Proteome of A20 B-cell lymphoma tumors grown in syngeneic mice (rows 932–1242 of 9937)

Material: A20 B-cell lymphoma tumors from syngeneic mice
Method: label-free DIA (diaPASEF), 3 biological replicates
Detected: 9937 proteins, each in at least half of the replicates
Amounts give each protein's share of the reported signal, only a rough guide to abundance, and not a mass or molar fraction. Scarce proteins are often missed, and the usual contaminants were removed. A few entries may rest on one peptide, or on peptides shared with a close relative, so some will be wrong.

gene	accession	name	share (ppm)	seen in
Sf3b5	Q923D4	Splicing factor 3B subunit 5	200	3/3
Copz1	P61924	Coatomer subunit zeta-1	200	3/3
Safb	D3YXK2	Scaffold attachment factor B1	200	3/3
Skp1	Q9WTX5	S-phase kinase-associated protein 1	200	3/3
Pmpcb	Q9CXT8	Mitochondrial-processing peptidase subunit beta	200	3/3
Fgb	Q8K0E8	Fibrinogen beta chain	200	3/3
Tmem14c	Q9CQN6	Transmembrane protein 14C	200	3/3
Nup160	Q9Z0W3	Nuclear pore complex protein Nup160	200	3/3
Idh2	P54071	Isocitrate dehydrogenase [NADP], mitochondrial	200	3/3
Cox6a1	P43024	Cytochrome c oxidase subunit 6A1, mitochondrial	200	3/3
Arl1	P61211	ADP-ribosylation factor-like protein 1	200	3/3
Prpf6	Q91YR7	Pre-mRNA-processing factor 6	200	3/3
Psmd3	P14685	26S proteasome non-ATPase regulatory subunit 3	200	3/3
Tpr	F6ZDS4	Nucleoprotein TPR	200	3/3
Prep	Q9QUR6	Prolyl endopeptidase	200	3/3
B2m	P01887	Beta-2-microglobulin	200	3/3
Rps15	P62843	Small ribosomal subunit protein uS19	200	3/3
Arhgef6	Q8K4I3	Rho guanine nucleotide exchange factor 6	200	3/3
Pfdn2	O70591	Prefoldin subunit 2	200	3/3
Rbm14	Q8C2Q3	RNA-binding protein 14	200	3/3
Aifm1	Q9Z0X1	Apoptosis-inducing factor 1, mitochondrial	200	3/3
Cebpz	P53569	CCAAT/enhancer-binding protein zeta	200	3/3
Pccb	Q99MN9	Propionyl-CoA carboxylase beta chain, mitochondrial	200	3/3
Phf5a	P83870	PHD finger-like domain-containing protein 5A	200	3/3
Rars1	Q9D0I9	Arginine--tRNA ligase, cytoplasmic	200	3/3
Pelp1	Q9DBD5	Proline-, glutamic acid- and leucine-rich protein 1	200	3/3
Pgrmc2	Q80UU9	Membrane-associated progesterone receptor component 2	200	3/3
Bak1	O08734	Bcl-2 homologous antagonist/killer	200	3/3
Smc1a	Q9CU62	Structural maintenance of chromosomes protein 1A	200	3/3
Nifk	Q91VE6	MKI67 FHA domain-interacting nucleolar phosphoprotein	200	3/3
Rtn3	Q9ES97	Reticulon-3	200	3/3
Atpaf1	Q811I0	ATP synthase mitochondrial F1 complex assembly factor 1	200	3/3
Atxn10	P28658	Ataxin-10	200	3/3
Cth	Q8VCN5	Cystathionine gamma-lyase	200	3/3
Zmpste24	Q80W54	CAAX prenyl protease 1 homolog	200	3/3
Rae1	Q8C570	mRNA export factor	200	3/3
Atad1	Q9D5T0	Outer mitochondrial transmembrane helix translocase	200	3/3
Gtpbp4	Q99ME9	GTP-binding protein 4	200	3/3
Cars1	Q9ER72	Cysteine--tRNA ligase, cytoplasmic	200	3/3
Sec63	Q8VHE0	Translocation protein SEC63 homolog	200	3/3
Luc7l3	Q5SUF2	Luc7-like protein 3	200	3/3
C3	P01027	Complement C3	200	3/3
Scimp	Q3UU41	SLP adapter and CSK-interacting membrane protein	190	3/3
Tmem109	Q3UBX0	Voltage-gated monoatomic cation channel TMEM109	190	3/3
Mogs	Q80UM7	Mannosyl-oligosaccharide glucosidase	190	3/3
Ndufab1	Q9CR21	Acyl carrier protein, mitochondrial	190	3/3
G3bp2	P97379	Ras GTPase-activating protein-binding protein 2	190	3/3
Nasp	Q99MD9	Nuclear autoantigenic sperm protein	190	3/3
Lnpep	Q8C129	Leucyl-cystinyl aminopeptidase	190	3/3
Pdcd6	P12815	Programmed cell death protein 6	190	3/3
Prpf40a	Q9R1C7	Pre-mRNA-processing factor 40 homolog A	190	3/3
Rpf2	Q9JJ80	Ribosome production factor 2 homolog	190	3/3
Tomm40	Q9QYA2	Mitochondrial import receptor subunit TOM40 homolog	190	3/3
Sec13	Q9D1M0	Protein SEC13 homolog	190	3/3
Wdr75	Q3U821	WD repeat-containing protein 75	190	3/3
Ctbp1	O88712	C-terminal-binding protein 1	190	3/3
Gng12	Q9DAS9	Guanine nucleotide-binding protein G(I)/G(S)/G(O) subunit gamma-12	190	3/3
Nip7	Q9CXK8	60S ribosome subunit biogenesis protein NIP7 homolog	190	3/3
Gpx4	O70325	Phospholipid hydroperoxide glutathione peroxidase GPX4	190	3/3
Cpsf6	Q6NVF9	Cleavage and polyadenylation specificity factor subunit 6	190	3/3
Txnrd1	Q9JMH6	Thioredoxin reductase 1, cytoplasmic	190	3/3
Gsn	P13020	Gelsolin	190	3/3
Anpep	P97449	Aminopeptidase N	190	3/3
Fdxr	Q61578	NADPH:adrenodoxin oxidoreductase, mitochondrial	190	3/3
Ppa1	Q9D819	Inorganic pyrophosphatase	190	3/3
Fdps	Q920E5	Farnesyl pyrophosphate synthase	190	3/3
Rfc2	Q9WUK4	Replication factor C subunit 2	190	3/3
Echs1	Q8BH95	Enoyl-CoA hydratase, mitochondrial	190	3/3
Dnaja3	Q99M87	DnaJ homolog subfamily A member 3, mitochondrial	190	3/3
Ddx46	Q569Z5	Probable ATP-dependent RNA helicase DDX46	190	3/3
Mpdu1	Q9R0Q9	Mannose-P-dolichol utilization defect 1 protein	190	3/3
Psip1	Q99JF8	PC4 and SFRS1-interacting protein	190	3/3
Safb2	Q80YR5	Scaffold attachment factor B2	190	3/3
Smarca4	Q3TKT4	SWI/SNF-related matrix-associated actin-dependent regulator of chromatin subfamily A member 4	190	3/3
Dpysl2	O08553	Dihydropyrimidinase-related protein 2	190	3/3
Dazap1	Q9JII5	DAZ-associated protein 1	190	3/3
Rfc4	Q99J62	Replication factor C subunit 4	190	3/3
Rnps1	Q99M28	RNA-binding protein with serine-rich domain 1	190	3/3
Ctps1	P70698	CTP synthase 1	190	3/3
Pafah1b2	Q61206	Platelet-activating factor acetylhydrolase IB subunit alpha2	190	3/3
Ncstn	P57716	Nicastrin	190	3/3
S100a10	P08207	Protein S100-A10	190	3/3
Pnn	O35691	Pinin	190	3/3
Myl1	P05977	Myosin light chain 1/3, skeletal muscle isoform	190	2/3
Sf3a2	Q62203	Splicing factor 3A subunit 2	190	3/3
Dnajc8	Q6NZB0	DnaJ homolog subfamily C member 8	190	3/3
Aaas	P58742	Aladin	190	3/3
H1-5	P43276	Histone H1.5	190	3/3
Nol11	Q8BJW5	Nucleolar protein 11	180	3/3
Ccar1	Q8CH18	Cell division cycle and apoptosis regulator protein 1	180	3/3
Fbn1	Q61554	Fibrillin-1	180	3/3
Dynll1	P63168	Dynein light chain 1, cytoplasmic	180	3/3
Snrpb2	Q9CQI7	U2 small nuclear ribonucleoprotein B''	180	3/3
Cyrib	Q921M7	CYFIP-related Rac1 interactor B	180	3/3
Sec22b	O08547	Vesicle-trafficking protein SEC22b	180	3/3
Naa15	Q80UM3	N-alpha-acetyltransferase 15, NatA auxiliary subunit	180	3/3
Chmp4b	Q9D8B3	Charged multivesicular body protein 4b	180	3/3
Cyb5a	P56395	Cytochrome b5	180	3/3
Dap3	Q9ER88	Small ribosomal subunit protein mS29	180	3/3
Pycr2	Q922Q4	Pyrroline-5-carboxylate reductase 2	180	3/3
Npepps	Q11011	Puromycin-sensitive aminopeptidase	180	3/3
Nras	P08556	GTPase NRas	180	3/3
Msh6	P54276	DNA mismatch repair protein Msh6	180	3/3
Cept1	Q8BGS7	Choline/ethanolaminephosphotransferase 1	180	3/3
Dcps	Q9DAR7	m7GpppX diphosphatase	180	3/3
Rab21	P35282	Ras-related protein Rab-21	180	3/3
Prpf4	Q9DAW6	U4/U6 small nuclear ribonucleoprotein Prp4	180	3/3
Col4a3	Q9QZS0	Collagen alpha-3(IV) chain	180	3/3
Otub1	Q7TQI3	Ubiquitin thioesterase OTUB1	180	3/3
Ap2a1	P17426	AP-2 complex subunit alpha-1	180	3/3
Ap1g1	P22892	AP-1 complex subunit gamma-1	180	3/3
Hmgb2	P30681	High mobility group protein B2	180	3/3
Grhpr	Q91Z53	Glyoxylate reductase/hydroxypyruvate reductase	180	3/3
Arl8a	Q8VEH3	ADP-ribosylation factor-like protein 8A	180	3/3
Ddx19a	Q61655	ATP-dependent RNA helicase DDX19A	180	3/3
Pabpn1	Q8CCS6	Polyadenylate-binding protein 2	180	3/3
Ag2	Q3UPL5	Uncharacterized protein C11orf96 homolog	180	3/3
Dis3	Q9CSH3	Exosome complex exonuclease RRP44	180	3/3
Nceh1	Q8BLF1	Neutral cholesterol ester hydrolase 1	180	3/3
Rbm26	Q6NZN0	RNA-binding protein 26	180	3/3
Utp4	Q8R2N2	U3 small nucleolar RNA-associated protein 4 homolog	180	3/3
Dnmt1	P13864	DNA (cytosine-5)-methyltransferase 1	180	3/3
Metap2	O08663	Methionine aminopeptidase 2	180	3/3
Ndufb10	Q9DCS9	NADH dehydrogenase [ubiquinone] 1 beta subcomplex subunit 10	180	3/3
Ppp2r2a	Q6P1F6	Serine/threonine-protein phosphatase 2A 55 kDa regulatory subunit B alpha isoform	180	3/3
Erg28	Q9ERY9	Ergosterol biosynthetic protein 28 homolog	180	3/3
Ube2t	Q9CQ37	Ubiquitin-conjugating enzyme E2 T	180	3/3
Acin1	Q9JIX8	Apoptotic chromatin condensation inducer in the nucleus	180	3/3
Nomo1	Q6GQT9	BOS complex subunit NOMO1	180	3/3
Akr1a1	Q9JII6	Aldo-keto reductase family 1 member A1	180	3/3
Erlin2	Q8BFZ9	Erlin-2	180	3/3
Slc2a1	P17809	Solute carrier family 2, facilitated glucose transporter member 1	180	3/3
Gpd2	Q64521	Glycerol-3-phosphate dehydrogenase, mitochondrial	180	3/3
Mtx1	P47802	Metaxin-1	180	3/3
Eif3k	Q9DBZ5	Eukaryotic translation initiation factor 3 subunit K	180	3/3
Abcb7	Q61102	Iron-sulfur clusters transporter ABCB7, mitochondrial	180	3/3
Polr2a	P08775	DNA-directed RNA polymerase II subunit RPB1	180	3/3
Sypl1	O09117	Synaptophysin-like protein 1	180	3/3
Smc3	Q9CW03	Structural maintenance of chromosomes protein 3	180	3/3
Ppil1	Q9D0W5	Peptidyl-prolyl cis-trans isomerase-like 1	180	3/3
Prpf38a	Q4FK66	Pre-mRNA-splicing factor 38A	180	3/3
Cnbp	P53996	CCHC-type zinc finger nucleic acid binding protein	180	3/3
Nfkb2	Q9WTK5	Nuclear factor NF-kappa-B p100 subunit	170	3/3
Aprt	P08030	Adenine phosphoribosyltransferase	170	3/3
Cisd1	Q91WS0	CDGSH iron-sulfur domain-containing protein 1	170	3/3
Ethe1	Q9DCM0	Persulfide dioxygenase ETHE1, mitochondrial	170	3/3
Mbnl1	Q9JKP5	Muscleblind-like protein 1	170	3/3
Umps	P13439	Uridine 5'-monophosphate synthase	170	3/3
Pno1	Q9CPS7	RNA-binding protein PNO1	170	3/3
Ube2e1	P52482	Ubiquitin-conjugating enzyme E2 E1	170	3/3
Dnajc11	Q5U458	DnaJ homolog subfamily C member 11	170	3/3
Cox6c	Q9CPQ1	Cytochrome c oxidase subunit 6C	170	3/3
Eif3m	Q99JX4	Eukaryotic translation initiation factor 3 subunit M	170	3/3
Pnpt1	Q8K1R3	Polyribonucleotide nucleotidyltransferase 1, mitochondrial	170	3/3
Txnl1	Q8CDN6	Thioredoxin-like protein 1	170	3/3
Nup54	Q8BTS4	Nuclear pore complex protein Nup54	170	3/3
Hpx	Q91X72	Hemopexin	170	3/3
Mars1	Q68FL6	Methionine--tRNA ligase, cytoplasmic	170	3/3
Utp6	Q8VCY6	U3 small nucleolar RNA-associated protein 6 homolog	170	3/3
Psmd1	Q3TXS7	26S proteasome non-ATPase regulatory subunit 1	170	3/3
Acaa1b	Q8VCH0	3-ketoacyl-CoA thiolase B, peroxisomal	170	3/3
Cuta	Q9CQ89	Protein CutA	170	3/3
Actg2	P63268	Actin, gamma-enteric smooth muscle	170	3/3
Rer1	Q9CQU3	Protein RER1	170	3/3
Rtcb	Q99LF4	RNA-splicing ligase RtcB homolog	170	3/3
Rrp12	Q6P5B0	RRP12-like protein	170	3/3
Col6a1	Q04857	Collagen alpha-1(VI) chain	170	3/3
Ola1	Q9CZ30	Obg-like ATPase 1	170	3/3
Tmod3	Q9JHJ0	Tropomodulin-3	170	3/3
Snrpc	Q62241	U1 small nuclear ribonucleoprotein C	170	3/3
Ptcd3	Q14C51	Small ribosomal subunit protein mS39	170	3/3
Mat2b	Q99LB6	Methionine adenosyltransferase 2 subunit beta	170	3/3
Icam1	P13597	Intercellular adhesion molecule 1	170	3/3
Psma2	P49722	Proteasome subunit alpha type-2	170	3/3
Lsm6	P62313	U6 snRNA-associated Sm-like protein LSm6	170	3/3
Actn3	O88990	Alpha-actinin-3	170	3/3
Nup107	Q8BH74	Nuclear pore complex protein Nup107	170	3/3
Lrrc40	Q9CRC8	Leucine-rich repeat-containing protein 40	170	3/3
Cybc1	Q3TYS2	Cytochrome b-245 chaperone 1	170	3/3
Cd36	Q08857	Platelet glycoprotein 4	170	3/3
Hccs	P53702	Holocytochrome c-type synthase	170	3/3
Bclaf1	Q8K019	Bcl-2-associated transcription factor 1	170	3/3
Rab10	P61027	Ras-related protein Rab-10	170	3/3
Pdk3	Q922H2	[Pyruvate dehydrogenase (acetyl-transferring)] kinase isozyme 3, mitochondrial	170	3/3
Prkar1a	Q9DBC7	cAMP-dependent protein kinase type I-alpha regulatory subunit	170	3/3
Uqcrh	P99028	Cytochrome b-c1 complex subunit 6, mitochondrial	170	3/3
Jchain	P01592	Immunoglobulin J chain	170	3/3
Alg5	Q9DB25	Dolichyl-phosphate beta-glucosyltransferase	170	3/3
Noc2l	Q9WV70	Nucleolar complex protein 2 homolog	160	3/3
Cul2	Q9D4H8	Cullin-2	160	3/3
Psmd4	O35226	26S proteasome non-ATPase regulatory subunit 4	160	3/3
Hdlbp	Q8VDJ3	Vigilin	160	3/3
Ehd2	Q8BH64	EH domain-containing protein 2	160	3/3
Apool	Q78IK4	MICOS complex subunit Mic27	160	3/3
Acadm	P45952	Medium-chain specific acyl-CoA dehydrogenase, mitochondrial	160	3/3
Xpo1	Q6P5F9	Exportin-1	160	3/3
Mat2a	Q3THS6	S-adenosylmethionine synthase isoform type-2	160	3/3
Xab2	Q9DCD2	Pre-mRNA-splicing factor SYF1	160	3/3
Fga	E9PV24	Fibrinogen alpha chain	160	3/3
Ftl1	P29391	Ferritin light chain 1	160	3/3
Eif2s3x	Q9Z0N1	Eukaryotic translation initiation factor 2 subunit 3, X-linked	160	3/3
Wdr3	Q8BHB4	WD repeat-containing protein 3	160	3/3
Sptbn1	Q62261	Spectrin beta chain, non-erythrocytic 1	160	3/3
Lgals3	P16110	Galectin-3	160	3/3
Ddx42	Q810A7	ATP-dependent RNA helicase DDX42	160	3/3
Xrcc5	P27641	X-ray repair cross-complementing protein 5	160	3/3
Myo1g	Q5SUA5	Unconventional myosin-Ig	160	3/3
Fam98b	Q80VD1	Protein FAM98B	160	3/3
Vrk1	Q80X41	Serine/threonine-protein kinase VRK1	160	3/3
Pc	Q05920	Pyruvate carboxylase, mitochondrial	160	3/3
Krr1	Q8BGA5	KRR1 small subunit processome component homolog	160	3/3
Tomm70	Q9CZW5	Mitochondrial import receptor subunit TOM70	160	3/3
Nop10	Q9CQS2	H/ACA ribonucleoprotein complex subunit 3	160	3/3
Cisd2	Q9CQB5	CDGSH iron-sulfur domain-containing protein 2	160	3/3
Lmf2	Q8C3X8	Lipase maturation factor 2	160	3/3
U2af1l4	Q8BGJ9	Splicing factor U2AF 26 kDa subunit	160	3/3
Il16	O54824	Pro-interleukin-16	160	3/3
Rbbp7	Q60973	Histone-binding protein RBBP7	160	3/3
Lrrc47	Q505F5	Leucine-rich repeat-containing protein 47	160	3/3
Hspa14	Q99M31	Heat shock 70 kDa protein 14	160	3/3
Iars2	Q8BIJ6	Isoleucine--tRNA ligase, mitochondrial	160	3/3
Vps35	Q9EQH3	Vacuolar protein sorting-associated protein 35	160	3/3
Thoc2	B1AZI6	THO complex subunit 2	160	3/3
Cdipt	Q8VDP6	CDP-diacylglycerol--inositol 3-phosphatidyltransferase	160	3/3
Nup35	Q8R4R6	Nucleoporin NUP35	160	3/3
Usp7	Q6A4J8	Ubiquitin carboxyl-terminal hydrolase 7	160	3/3
Afg3l2	Q8JZQ2	Mitochondrial inner membrane m-AAA protease component AFG3L2	160	3/3
Ifi30	Q9ESY9	Gamma-interferon-inducible lysosomal thiol reductase	160	3/3
Acsl5	Q8JZR0	Long-chain-fatty-acid--CoA ligase 5	160	3/3
H2ac21	Q64522	Histone H2A type 2-B	160	3/3
Cd81	P35762	CD81 antigen	160	3/3
Nol6	Q8R5K4	Nucleolar protein 6	160	3/3
Ptprcap	Q64697	Protein tyrosine phosphatase receptor type C-associated protein	160	3/3
H2-Q8	P14430	H-2 class I histocompatibility antigen, Q8 alpha chain	160	3/3
Tuba1c	P68373	Tubulin alpha-1C chain	160	3/3
Syt5	Q9R0N5	Synaptotagmin-5	160	3/3
Sepsecs	Q6P6M7	O-phosphoseryl-tRNA(Sec) selenium transferase	160	3/3
Col6a2	Q02788	Collagen alpha-2(VI) chain	160	3/3
Lyar	Q08288	Cell growth-regulating nucleolar protein	160	3/3
Nampt	Q99KQ4	Nicotinamide phosphoribosyltransferase	160	3/3
Atp5mk	Q78IK2	ATP synthase F(0) complex subunit k, mitochondrial	160	3/3
Cog6	Q8R3I3	Conserved oligomeric Golgi complex subunit 6	160	3/3
Dnpep	Q9Z2W0	Aspartyl aminopeptidase	160	3/3
Timm44	O35857	Mitochondrial import inner membrane translocase subunit TIM44	160	3/3
Bcas2	Q9D287	Pre-mRNA-splicing factor SPF27	160	3/3
Prdx4	O08807	Peroxiredoxin-4	160	3/3
Ermp1	Q3UVK0	Endoplasmic reticulum metallopeptidase 1	160	3/3
Acaa2	Q8BWT1	3-ketoacyl-CoA thiolase, mitochondrial	160	3/3
Ppp3cb	P48453	Serine/threonine-protein phosphatase 2B catalytic subunit beta isoform	160	3/3
Myadm	O35682	Myeloid-associated differentiation marker	150	3/3
Pzp	Q61838	Pregnancy zone protein	150	3/3
Rbm25	B2RY56	RNA-binding protein 25	150	3/3
Wdr46	Q9Z0H1	WD repeat-containing protein 46	150	3/3
Cdc42	P60766	Cell division control protein 42 homolog	150	3/3
Hnrnph2	P70333	Heterogeneous nuclear ribonucleoprotein H2	150	3/3
Lamc1	P02468	Laminin subunit gamma-1	150	3/3
Fcgr3	P08508	Low affinity immunoglobulin gamma Fc region receptor III	150	3/3
Ndufb11	O09111	NADH dehydrogenase [ubiquinone] 1 beta subcomplex subunit 11, mitochondrial	150	3/3
Bzw1	Q9CQC6	eIF5-mimic protein 2	150	3/3
Vps4b	P46467	Vacuolar protein sorting-associated protein 4B	150	3/3
Kif11	Q6P9P6	Kinesin-like protein KIF11	150	3/3
Serbp1	Q9CY58	SERPINE1 mRNA-binding protein 1	150	3/3
Rars2	Q3U186	Probable arginine--tRNA ligase, mitochondrial	150	3/3
Ndufs4	Q9CXZ1	NADH dehydrogenase [ubiquinone] iron-sulfur protein 4, mitochondrial	150	3/3
Sec61a2	Q9JLR1	Protein transport protein Sec61 subunit alpha isoform 2	150	3/3
Prkca	P20444	Protein kinase C alpha type	150	3/3
Dbt	P53395	Lipoamide acyltransferase component of branched-chain alpha-keto acid dehydrogenase complex, mitochondrial	150	3/3
Arf6	P62331	ADP-ribosylation factor 6	150	3/3
Tcerg1	Q8CGF7	Transcription elongation regulator 1	150	3/3
Pak2	Q8CIN4	Serine/threonine-protein kinase PAK 2	150	3/3
Sec62	Q8BU14	Translocation protein SEC62	150	3/3
Seh1l	Q8R2U0	Nucleoporin SEH1	150	3/3
Abcf2	Q99LE6	ATP-binding cassette sub-family F member 2	150	3/3
Ssr3	Q9DCF9	Translocon-associated protein subunit gamma	150	3/3
Pgam5	Q8BX10	Serine/threonine-protein phosphatase PGAM5, mitochondrial	150	3/3
Lsm8	Q6ZWM4	U6 snRNA-associated Sm-like protein LSm8	150	3/3
Tra2b	P62996	Transformer-2 protein homolog beta	150	3/3
Bysl	O54825	Bystin	150	3/3
Emc3	Q99KI3	ER membrane protein complex subunit 3	150	3/3
Sf3b4	Q8QZY9	Splicing factor 3B subunit 4	150	3/3
Ubxn1	Q922Y1	UBX domain-containing protein 1	150	3/3
Rcc1	Q8VE37	Regulator of chromosome condensation	150	3/3
Eed	Q921E6	Polycomb protein EED	150	3/3
Smchd1	Q6P5D8	Structural maintenance of chromosomes flexible hinge domain-containing protein 1	150	3/3
Nup133	Q8R0G9	Nuclear pore complex protein Nup133	150	3/3
Nup62	Q63850	Nuclear pore glycoprotein p62	150	3/3
Arl3	Q9WUL7	ADP-ribosylation factor-like protein 3	150	3/3
Prpsap2	Q8R574	Phosphoribosyl pyrophosphate synthase-associated protein 2	150	3/3
Cotl1	Q9CQI6	Coactosin-like protein	150	3/3
Pcca	Q91ZA3	Propionyl-CoA carboxylase alpha chain, mitochondrial	150	3/3
Brpf1	B2RRD7	Peregrin	150	3/3
Mad2l1	Q9Z1B5	Mitotic spindle assembly checkpoint protein MAD2A	150	3/3
Pbdc1	Q9D0B6	Protein PBDC1	150	3/3
Actr1a	P61164	Alpha-centractin	150	3/3
Hcfc1	Q61191	Host cell factor 1	150	3/3
Emc1	Q8C7X2	ER membrane protein complex subunit 1	150	3/3
Ndufb9	Q9CQJ8	NADH dehydrogenase [ubiquinone] 1 beta subcomplex subunit 9	150	3/3
Supt5h	O55201	Transcription elongation factor SPT5	150	3/3
Fam50a	Q9WV03	Protein FAM50A	150	3/3
Rab11fip1	Q9D620	Rab11 family-interacting protein 1	150	3/3
Scfd1	Q8BRF7	Sec1 family domain-containing protein 1	150	3/3
Ndufs7	Q9DC70	NADH dehydrogenase [ubiquinone] iron-sulfur protein 7, mitochondrial	150	3/3
Ilf3	Q9Z1X4	Interleukin enhancer-binding factor 3	150	3/3
Bcat1	P24288	Branched-chain-amino-acid aminotransferase, cytosolic	150	3/3
Npc2	Q9Z0J0	NPC intracellular cholesterol transporter 2	150	3/3
Rps27l	Q6ZWY3	Small ribosomal subunit protein eS27-like	150	3/3
Anxa3	O35639	Annexin A3	150	3/3
Farsa	Q8C0C7	Phenylalanine--tRNA ligase alpha subunit	150	3/3
Neil1	Q8K4Q6	Endonuclease 8-like 1	150	3/3
Selenot	P62342	Thioredoxin reductase-like selenoprotein T	150	3/3
Rab30	Q923S9	Ras-related protein Rab-30	150	3/3